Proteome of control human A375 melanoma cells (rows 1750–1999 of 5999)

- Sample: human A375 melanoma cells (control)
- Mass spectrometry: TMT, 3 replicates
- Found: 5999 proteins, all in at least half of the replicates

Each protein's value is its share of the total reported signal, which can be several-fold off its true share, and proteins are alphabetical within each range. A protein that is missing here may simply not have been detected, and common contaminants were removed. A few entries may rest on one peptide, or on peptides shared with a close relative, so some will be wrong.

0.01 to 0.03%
- A0A140VJY7, Thioredoxin domain-containing protein 17
- A0A140VJZ4, Ubiquitin carboxyl-terminal hydrolase
- A0A140VKC8, GDP-L-fucose synthase
- A0A590UK80, Serine/arginine-rich splicing factor 6
- A8K285, cDNA FLJ78239
- A8K6Q9, cDNA FLJ75882, highly similar to Homo sapiens spastic paraplegia 20, spartin (Troyer syndrome) (SPG20), mRNA
- A8KA74, cDNA FLJ76065
- AACS, Acetoacetyl-CoA synthetase
- ABCB6, ATP-binding cassette sub-family B member 6
- ACAA1, Acetyl-Coenzyme A acyltransferase 1 (Peroxisomal 3-oxoacyl-Coenzyme A thiolase), isoform CRA_a
- ACOX1, Acyl-coenzyme A oxidase
- ADPRS, ADP-ribosylhydrolase ARH3
- AGL, Glycogen debranching enzyme
- AK3, GTP:AMP phosphotransferase AK3, mitochondrial
- AKAP8L, A-kinase anchor protein 8-like
- AKR1C2, Aldo-keto reductase family 1 member C2
- AKR1C3, Aldo-keto reductase family 1 member C3
- AP1B1, AP-1 complex subunit beta-1
- ARFIP1, Arfaptin-1
- ARMC6, Armadillo repeat-containing protein 6
- ARPC3, Actin-related protein 2/3 complex subunit 3
- ATOX1, Copper transport protein ATOX1
- B2R7E8, cDNA, FLJ93412, highly similar to Homo sapiens replication protein A2, 32kDa (RPA2), mRNA
- B2RAJ6, non-specific serine/threonine protein kinase
- B2RB47, AMP deaminase
- B3KMV8, cDNA FLJ12766 fis, clone NT2RP2001520, highly similar to Calcium-binding mitochondrial carrier protein Aralar1
- B3KNB9, HBS1-like protein
- B4DG61, cDNA FLJ56430, highly similar to Polyhomeotic-like protein 2
- B4DNR3, cDNA FLJ52710, highly similar to Abhydrolase domain-containing protein 14B
- B4DP44, cDNA FLJ60751, highly similar to Protein arginine N-methyltransferase 3
- B4DYY5, cDNA FLJ55671, highly similar to Ubiquitin-associated protein 2-like
- B4DZQ5, Serine/threonine-protein kinase PRP4 homolog
- B4E324, cDNA FLJ60397, highly similar to Lysosomal protective protein
- BANF1, Barrier to autointegration factor 1, isoform CRA_a
- BROX, BRO1 domain-containing protein BROX
- BUD31, Protein BUD31 homolog
- C11orf68, UPF0696 protein C11orf68
- CBX1, Chromobox protein homolog 1
- CBX8, Chromobox protein homolog 8
- CD2BP2, CD2 antigen (Cytoplasmic tail) binding protein 2, isoform CRA_a
- CDC123, Translation initiation factor eIF2 assembly protein
- CDC42BPA, Serine/threonine-protein kinase MRCK alpha
- CENPB, Major centromere autoantigen B
- CHD1, Chromodomain-helicase-DNA-binding protein 1
- CHMP4B, Charged multivesicular body protein 4b
- CHTOP, Chromatin target of PRMT1 protein
- CMPK1, UMP-CMP kinase
- COG7, Conserved oligomeric Golgi complex subunit 7
- COIL, Coilin
- COPZ1, Coatomer subunit zeta
- CORO7-PAM16, Coronin
- CSTB, CSTB protein
- CTBP2, C-terminal-binding protein 2
- CTCF, Transcriptional repressor CTCF
- CYB5B, Cytochrome b5 type B
- DCK, Deoxycytidine kinase
- DCUN1D5, DCN1-like protein
- DERA, Deoxyribose-phosphate aldolase
- DFFA, DNA fragmentation factor subunit alpha
- DHFR, Dihydrofolate reductase
- DHX37, Probable ATP-dependent RNA helicase DHX37
- DHX8, RNA helicase
- DKFZp686I05275, Nuclear factor 1
- DKFZp686P12272, Lipid droplet-regulating VLDL assembly factor AUP1
- DTD1, D-aminoacyl-tRNA deacylase 1
- EEF1A2, Elongation factor 1-alpha 2
- EEF1B2, Elongation factor 1-beta
- EFHD2, EF-hand domain family, member D2, isoform CRA_a
- EHD3, EH domain-containing protein 3
- EIF2D, Eukaryotic translation initiation factor 2D
- EIF4G3, Eukaryotic translation initiation factor 4 gamma 3
- ELP3, Elongator complex protein 3
- EXOC7, Exocyst complex component 7
- EXOSC6, Exosome complex component MTR3
- FADS1, Acyl-CoA (8-3)-desaturase
- FAR1, Fatty acyl-CoA reductase 1
- FARSLA, Phenylalanine--tRNA ligase alpha subunit
- FASTKD5, FAST kinase domain-containing protein 5, mitochondrial
- FBXL18, F-box/LRR-repeat protein 18
- FIS1, Mitochondrial fission 1 protein
- FKBP2, Peptidyl-prolyl cis-trans isomerase FKBP2
- FLNB, Filamin-B
- FMNL3, Formin-like protein 3
- FNDC3A, Fibronectin type III domain containing 3A, isoform CRA_b
- GABPA, GA binding protein transcription factor, alpha subunit 60kDa
- GBA, Glucosylceramidase
- GFM2, Ribosome-releasing factor 2, mitochondrial
- GGH, Gamma-glutamyl hydrolase
- GLB1, Beta-galactosidase
- GNAI3, Guanine nucleotide-binding protein G(i) subunit alpha-3
- GNG12, Guanine nucleotide-binding protein G(I)/G(S)/G(O) subunit gamma-12
- GOLM1, Golgi membrane protein 1
- GPAT3, Glycerol-3-phosphate acyltransferase 3
- GPATCH4, G patch domain-containing protein 4
- GRWD1, Glutamate-rich WD repeat-containing protein 1
- GSDMD, Gasdermin-D
- GSTM3, Glutathione S-transferase Mu 3
- GTF2B, Transcription initiation factor IIB
- H3-7, Histone H3-7
- HDHD5, Haloacid dehalogenase-like hydrolase domain-containing 5
- HINT1, Epididymis secretory sperm binding protein
- HIP1, Huntingtin-interacting protein 1
- HSPA13, Heat shock 70 kDa protein 13
- HSPA4L, Heat shock 70 kDa protein 4L
- HSPBP1, Hsp70-binding protein 1
- IL13RA2, Interleukin-13 receptor subunit alpha-2
- IMPA1, Inositol-1-monophosphatase
- INF2, Inverted formin-2
- ISG15, Ubiquitin-like protein ISG15
- ISOC1, Isochorismatase domain-containing protein 1
- ISY1, Pre-mRNA-splicing factor ISY1 homolog
- JMJD6, Bifunctional arginine demethylase and lysyl-hydroxylase JMJD6
- KANK2, KN motif and ankyrin repeat domain-containing protein 2
- KDM3B, Lysine-specific demethylase 3B
- KNTC1, Kinetochore-associated protein 1
- KPNA3, Importin subunit alpha-4
- KRI1, Protein KRI1 homolog
- LARP4B, La-related protein 4B
- LNPK, Endoplasmic reticulum junction formation protein lunapark
- LOC51035, UBX domain protein 1
- LOXL2, Lysyl oxidase homolog
- LTV1, Protein LTV1 homolog
- MACROH2A1, Core histone macro-H2A.1
- MAK16, Protein MAK16 homolog
- MAP4K4, Mitogen-activated protein kinase kinase kinase kinase 4
- MBD3, Methyl-CpG-binding domain protein 3
- MBLAC2, Acyl-coenzyme A thioesterase MBLAC2
- ME1, NADP-dependent malic enzyme
- MED14, Mediator of RNA polymerase II transcription subunit 14
- MICALL1, MICAL-like protein 1
- MOCS3, Adenylyltransferase and sulfurtransferase MOCS3
- MRI1, Methylthioribose-1-phosphate isomerase
- MRPL15, Large ribosomal subunit protein uL15m
- MRPL20, Large ribosomal subunit protein bL20m
- MRPL50, Large ribosomal subunit protein mL50
- MRPS31, Small ribosomal subunit protein mS31
- MRPS6, Small ribosomal subunit protein bS6m
- MRRF, Mitochondrial ribosome recycling factor, isoform CRA_a
- MTR, Methionine synthase
- MTX1, Metaxin-1
- NDUFA8, NADH dehydrogenase [ubiquinone] 1 alpha subcomplex subunit 8
- NDUFB10, NADH dehydrogenase [ubiquinone] 1 beta subcomplex subunit 10
- NELFE, Negative elongation factor E
- NOL9, Polynucleotide 5'-hydroxyl-kinase NOL9
- NOSIP, Nitric oxide synthase-interacting protein
- NSA2, Ribosome biogenesis protein NSA2 homolog
- NT5DC3, 5'-nucleotidase domain-containing protein 3
- NUCB2, Nucleobindin-2
- NUCKS1, Nuclear ubiquitous casein and cyclin-dependent kinase substrate 1
- NUP210, Nuclear pore membrane glycoprotein 210
- OXA1L, Oxidase (Cytochrome c) assembly 1-like
- PAGE2, P antigen family member 2
- PAPOLA, Poly(A) polymerase
- PARVA, Alpha-parvin
- PCYT1A, Choline-phosphate cytidylyltransferase A
- PDXDC1, Pyridoxal-dependent decarboxylase domain-containing protein 1
- PECI, PECI protein
- PFKL, ATP-dependent 6-phosphofructokinase, liver type
- PGRMC2, Membrane-associated progesterone receptor component 2
- PHF3, PHD finger protein 3
- PHIP, PH-interacting protein
- PIGS, GPI-anchor transamidase component PIGS
- PLIN2, Perilipin-2
- POLA1, DNA polymerase
- PPAT, Amidophosphoribosyltransferase
- PPP1R7, Protein phosphatase 1, regulatory subunit 7, isoform CRA_b
- PPP1R8, Nuclear inhibitor of protein phosphatase 1
- PRC1, Protein regulator of cytokinesis 1, isoform CRA_e
- PREB, Guanine nucleotide-exchange factor SEC12
- PRKAA1, 5'-AMP-activated protein kinase catalytic subunit alpha-1
- PRKAG1, 5-AMP-activated protein kinase subunit gamma-1
- PRPS2, Ribose-phosphate pyrophosphokinase 2
- PRRC1, Protein PRRC1
- PSMD10, 26S proteasome non-ATPase regulatory subunit 10
- PTPA, Serine/threonine-protein phosphatase 2A activator
- Q53ET7, Serine hydroxymethyltransferase
- Q53HL9, Sorting nexin-1
- Q59GF1, Anion exchange protein
- RAB18, Ras-related protein Rab-18
- RAB21, Ras-related protein Rab-21
- RAC1, Ras-related C3 botulinum toxin substrate 1 (Rho family, small GTP binding protein Rac1)
- RAE1, mRNA export factor RAE1
- RBBP6, E3 ubiquitin-protein ligase RBBP6
- RBM25, RNA-binding protein 25
- RBPJ, Recombining binding protein suppressor of hairless
- RFC5, RFC5 protein
- RIN1, Ras and Rab interactor 1
- RPL34, Large ribosomal subunit protein eL34
- RPL35A, Large ribosomal subunit protein eL33
- RPL38, Large ribosomal subunit protein eL38
- RPP30, Ribonuclease P protein subunit p30
- RPRD1B, Regulation of nuclear pre-mRNA domain-containing protein 1B
- S100A16, Protein S100-A16
- SAP18, Histone deacetylase complex subunit SAP18
- SCAF11, Protein SCAF11
- SCYL1, N-terminal kinase-like protein
- SDC4-ROS1_S4, Tyrosine-protein kinase receptor
- SEC16A, Protein transport protein sec16
- SEPTIN11, Septin
- SF4, Splicing factor 4
- SFXN3, Sideroflexin-3
- SLC30A7, Zinc transporter 7
- SLC4A7, Anion exchange protein
- SLFN11, Schlafen family member 11
- SLK, STE20-like serine/threonine-protein kinase
- SLMAP, Sarcolemmal membrane-associated protein
- SMARCD1, SWI/SNF related, matrix associated, actin dependent regulator of chromatin, subfamily d, member 1, isoform CRA_c
- SNRPD1, Small nuclear ribonucleoprotein Sm D1
- SNX12, Sorting nexin-12
- SNX27, Sorting nexin-27
- SNX9, Sorting nexin
- SPR, Sepiapterin reductase
- SPRYD4, SPRY domain-containing protein 4
- SR-A1, Serine arginine-rich pre-mRNA splicing factor SR-A1, isoform CRA_a
- STAT3, Signal transducer and activator of transcription 3
- STXBP1, Syntaxin-binding protein 1
- TAF6, Transcription initiation factor TFIID subunit 6
- TARS2, Threonine--tRNA ligase, mitochondrial
- TBK1, Serine/threonine-protein kinase TBK1
- TCIRG1, V-type proton ATPase 116 kDa subunit a 3
- TFIP11, Tuftelin-interacting protein 11
- TGOLN2, Trans-Golgi network integral membrane protein 2
- THEM4, Acyl-coenzyme A thioesterase THEM4
- THYN1, Thymocyte nuclear protein 1
- TNPO3, Transportin-3
- TRIP13, Pachytene checkpoint protein 2 homolog
- TSG101, Tumor susceptibility gene 101 protein
- TSN, Translin
- TTI1, TELO2-interacting protein 1 homolog
- TUBG1, Tubulin gamma-1 chain
- TXN2, Thioredoxin, mitochondrial
- UBAP2, Ubiquitin-associated protein 2
- UBE4B, Ubiquitin conjugation factor E4 B
- UBL7, Ubiquitin-like 7 (Bone marrow stromal cell-derived), isoform CRA_a
- UBR1, E3 ubiquitin-protein ligase UBR1
- UFSP2, Ufm1-specific protease 2
- UQCRH, UQCRH protein
- URCC5, URCC5
- UROD, Uroporphyrinogen decarboxylase
- VAPB, VAMP (Vesicle-associated membrane protein)-associated protein B and C
- VIRMA, Protein virilizer homolog
- VPS13C, Intermembrane lipid transfer protein VPS13C
- VPS29, Vacuolar protein sorting-associated protein 29
- VRK1, Serine/threonine-protein kinase VRK1
- WASHC5, WASH complex subunit 5
- WTAP, Pre-mRNA-splicing regulator WTAP
- XRN1, 5'-3' exoribonuclease 1
- YTHDF2, High glucose-regulated protein 8
- ZCCHC3, Zinc finger CCHC domain-containing protein 3
- ZRANB2, Zinc finger Ran-binding domain-containing protein 2